## Polar metabolites in mouse Ift88-knockout kidney cells rescued with wild-type Ift88

Ift88 encodes an intraflagellar transport protein required to assemble primary cilia, and kidney cells lacking it have no cilia. These mouse kidney cells are Ift88-knockout cells into which wild-type Ift88 was reintroduced, so they serve as the ciliated reference for the knockout. Cell pellets were profiled for polar compounds such as amino acids, nucleotides and short-chain acylcarnitines.

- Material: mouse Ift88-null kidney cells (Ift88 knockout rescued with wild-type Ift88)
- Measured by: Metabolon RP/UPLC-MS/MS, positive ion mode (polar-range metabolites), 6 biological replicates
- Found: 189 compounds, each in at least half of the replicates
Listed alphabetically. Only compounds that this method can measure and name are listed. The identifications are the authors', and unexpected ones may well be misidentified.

| Compound | Detected in |
| --- | --- |
| 1-Methyl-4-imidazoleacetic acid | 6/6 |
| 1-Methyl-5-imidazoleacetic acid | 6/6 |
| 1-Methyladenosine | 6/6 |
| 1-Methylhistidine | 6/6 |
| 1-Methylinosine | 3/6 |
| 1-Methylnicotinamide | 6/6 |
| 1-Pyrroline-5-carboxylic acid | 6/6 |
| 2'-O-Methylcytidine | 6/6 |
| 2-Hydroxyglutaric acid | 6/6 |
| 2-Oxoarginine (tentative) | 6/6 |
| 3-Amino-2-piperidone | 6/6 |
| 3-Aminoisobutyric acid | 6/6 |
| 3-Hydroxyisovalerylcarnitine | 6/6 |
| 3-Methylcytidine | 6/6 |
| 3-Methylhistidine | 6/6 |
| 3-Phosphoglyceric acid | 6/6 |
| 4-Acetamidobutanoic acid | 6/6 |
| 4-Guanidinobutanoic acid | 6/6 |
| 5'-Methylthioadenosine | 6/6 |
| 5,6-Dihydrouridine | 6/6 |
| 5-(Galactosylhydroxy)lysine | 6/6 |
| 5-Aminovaleric acid | 6/6 |
| 5-Aminovaleric acid betaine | 6/6 |
| 5-Hydroxylysine | 6/6 |
| 5-Methylcytidine | 6/6 |
| 7-Methylguanine | 6/6 |
| Adenine | 6/6 |
| Adenosine | 6/6 |
| Alanine | 6/6 |
| Alanylleucine | 6/6 |
| AMP | 6/6 |
| Arginine | 6/6 |
| Argininosuccinic acid | 6/6 |
| Asparagine | 6/6 |
| Aspartic acid | 6/6 |
| Benzoylcarnitine (tentative) | 6/6 |
| beta-Alanine | 6/6 |
| beta-Guanidinopropionic acid | 6/6 |
| Betaine | 6/6 |
| Betaine aldehyde | 6/6 |
| C-Glycosyltryptophan | 6/6 |
| CAR 2:0 | 6/6 |
| CAR 3:0 | 6/6 |
| CAR 4:0 | 6/6 |
| CAR 4:0;OH | 6/6 |
| CAR 5:0 | 6/6 |
| CAR 6:0;OH | 6/6 |
| Carnitine | 6/6 |
| Carnosine | 6/6 |
| Choline | 6/6 |
| Citrulline | 6/6 |
| CMP | 6/6 |
| Creatine | 6/6 |
| Creatinine | 6/6 |
| Cystathionine | 6/6 |
| Cysteine | 6/6 |
| Cysteine-glutathione disulfide | 6/6 |
| Cysteinylglycine | 6/6 |
| Cystine | 6/6 |
| Cytidine | 6/6 |
| Cytosine | 6/6 |
| dAMP | 6/6 |
| dCMP | 6/6 |
| Deoxycarnitine | 6/6 |
| Deoxycytidine | 6/6 |
| Dimethylglycine | 6/6 |
| Ergothioneine | 6/6 |
| Fructosyllysine | 6/6 |
| gamma-Glutamyl-epsilon-lysine | 6/6 |
| gamma-Glutamylcitrulline (tentative) | 6/6 |
| gamma-Glutamylcysteine | 6/6 |
| gamma-Glutamylglutamic acid | 6/6 |
| gamma-Glutamylglutamine | 6/6 |
| gamma-Glutamylglycine | 6/6 |
| gamma-Glutamylhistidine | 6/6 |
| gamma-Glutamylisoleucine (tentative) | 6/6 |
| gamma-Glutamylleucine | 6/6 |
| gamma-Glutamylmethionine | 6/6 |
| gamma-Glutamylserine | 6/6 |
| gamma-Glutamylthreonine | 6/6 |
| gamma-Glutamylvaline | 6/6 |
| Glutamic acid | 6/6 |
| Glutamic acid 5-methyl ester | 6/6 |
| Glutamine | 6/6 |
| Glutathione | 6/6 |
| Glutathione disulfide | 6/6 |
| Glycerol 3-phosphate | 6/6 |
| Glycerophosphocholine | 6/6 |
| Glycerophosphoethanolamine | 6/6 |
| Glycerophosphoserine (tentative) | 6/6 |
| Glycine | 6/6 |
| Glycylisoleucine | 6/6 |
| Glycylleucine | 6/6 |
| Glycylvaline | 6/6 |
| GMP | 6/6 |
| Guanidoacetic acid | 6/6 |
| Guanine | 6/6 |
| Homocysteine | 6/6 |
| Homostachydrine (tentative) | 6/6 |
| Hydroxyproline | 6/6 |
| Hydroxytrimethyllysine (tentative) | 6/6 |
| Hypotaurine | 6/6 |
| Imidazoleacetic acid | 6/6 |
| Imidazolelactic acid | 6/6 |
| Imidazolepropionic acid | 6/6 |
| IMP | 6/6 |
| Indole-3-carboxaldehyde | 6/6 |
| Isoleucine | 6/6 |
| Kynurenic acid | 6/6 |
| Kynurenine | 6/6 |
| Leucine | 6/6 |
| Leucylglutamine (tentative) | 4/6 |
| Leucylglycine | 6/6 |
| Lysine | 6/6 |
| Methionine | 6/6 |
| Methionine sulfone | 6/6 |
| Methionine sulfoxide | 6/6 |
| Methylphosphate | 6/6 |
| N,N,N-Trimethyl-alanylproline betaine | 6/6 |
| N-Acetylarginine | 6/6 |
| N-Acetylasparagine | 6/6 |
| N-Acetylaspartic acid | 6/6 |
| N-Acetylcysteine | 6/6 |
| N-Acetylglucosamine or N-Acetylgalactosamine | 6/6 |
| N-Acetylglucosaminylasparagine | 6/6 |
| N-Acetylglutamic acid | 6/6 |
| N-Acetylglutamine | 6/6 |
| N-Acetylisoputreanine | 6/6 |
| N-Acetylmethionine sulfoxide | 6/6 |
| N-Acetylputrescine | 6/6 |
| N-Glycolylneuraminic acid | 6/6 |
| N-Methyl-GABA | 6/6 |
| N-Methylproline | 6/6 |
| N-Monomethylarginine | 6/6 |
| N1-Acetylspermidine or N8-Acetylspermidine | 6/6 |
| N2,N2-Dimethylguanosine | 6/6 |
| N6,N6,N6-Trimethyllysine | 6/6 |
| N6,N6-Dimethyllysine | 6/6 |
| N6-Methyllysine | 6/6 |
| Nicotinamide | 6/6 |
| Nicotinamide riboside | 6/6 |
| NMN | 6/6 |
| O-Methyltyrosine | 6/6 |
| Ophthalmic acid | 6/6 |
| Ornithine | 6/6 |
| Oxindolylalanine | 6/6 |
| Pantothenic acid | 6/6 |
| Phe-Ala | 6/6 |
| Phe-Gly | 6/6 |
| Phenylacetylglycine | 6/6 |
| Phenylalanine | 6/6 |
| Phosphate | 6/6 |
| Phosphocholine | 6/6 |
| Phosphoethanolamine | 6/6 |
| Phosphoserine | 6/6 |
| Pipecolic acid | 6/6 |
| Proline | 6/6 |
| Prolylglycine | 6/6 |
| Prolylhydroxyproline | 6/6 |
| Pterin | 6/6 |
| Putrescine | 6/6 |
| Pyridoxal | 6/6 |
| Pyridoxamine | 6/6 |
| Pyridoxamine 5'-phosphate | 6/6 |
| Quinolinic acid | 6/6 |
| Riboflavin | 6/6 |
| S-Adenosylmethionine | 6/6 |
| Serine | 6/6 |
| Spermidine | 6/6 |
| Stachydrine | 6/6 |
| Succinylcarnitine | 6/6 |
| Taurine | 6/6 |
| Thiamine | 6/6 |
| Thiamine monophosphate | 6/6 |
| Thioproline | 6/6 |
| Threonine | 6/6 |
| Tiglylcarnitine | 6/6 |
| Trigonelline | 6/6 |
| Trimethylamine N-oxide | 6/6 |
| Tryptophan | 6/6 |
| Tryptophan betaine | 6/6 |
| Tryptophylglycine | 6/6 |
| Tyrosine | 6/6 |
| UMP | 6/6 |
| Uracil | 6/6 |
| Uric acid | 6/6 |
| Valine | 6/6 |
| Valylleucine | 6/6 |
| Xanthine | 6/6 |

Tryptophan, kynurenine, kynurenic acid and quinolinic acid trace the kynurenine pathway from tryptophan toward NAD. Reduced and oxidized glutathione appear alongside ophthalmic acid and many gamma-glutamyl amino acids. N-glycolylneuraminic acid, a sialic acid that mouse cells make but human cells do not, was detected.